Rattus norvegicus Ntn1 Netrin-1

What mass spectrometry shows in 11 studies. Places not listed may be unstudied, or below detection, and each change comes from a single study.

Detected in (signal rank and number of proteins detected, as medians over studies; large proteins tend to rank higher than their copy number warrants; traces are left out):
heart [#3200 of 6500 (2 studies, 2700 to 3700)]
spinal cord [#3900 of 7100 (1 study)]
left ventricle [#3600 of 5400 (1 study)]
right ventricle [#3700 of 5300 (1 study)]
neurointermediate lobe of pituitary [#4400 of 6800 (1 study)]
kidney [#4800 of 7600 (2 studies, 4600 to 5100)]

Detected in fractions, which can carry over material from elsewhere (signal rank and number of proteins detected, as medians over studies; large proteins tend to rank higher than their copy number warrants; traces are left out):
PC12 cells, culture medium [#110 of 1200 (1 study)]
cultured neuronal cells, culture medium [#590 of 2900 (1 study)]

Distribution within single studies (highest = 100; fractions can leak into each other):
microvascular fragment spheroids 100, angiotumoroids 23

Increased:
angiotumoroid (tumor cells plus microvascular fragments) vs tumor cell spheroid — angiotumoroids of primary rat breast tumor cells co-cultured with adipose-derived microvascular fragments in low-attachment culture vs spheroids of primary rat breast tumor cells grown in low-attachment culture — quantified only in Angiotumoroid (n=4)

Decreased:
angiotumoroid (tumor cells plus microvascular fragments) vs microvascular fragment spheroid — angiotumoroids of primary rat breast tumor cells co-cultured with adipose-derived microvascular fragments in low-attachment culture vs spheroids of rat adipose-derived microvascular fragments grown in low-attachment culture — 4.3x (n=4)
thapsigargin 200 nM (16 h) vs untreated — rat INS-1E insulinoma cells — 1.8x (n=2)
thapsigargin 200 nM (24 h) vs untreated — rat INS-1E insulinoma cells — 1.7x (n=2)
Tbx18 transduction vs GFP transduction — neonatal rat ventricular myocytes in culture — 1.8x (n=5)
VAMP7 knockout vs wild type — secreted proteins in the culture medium of rat PC12 cells — 3.6x (n=3)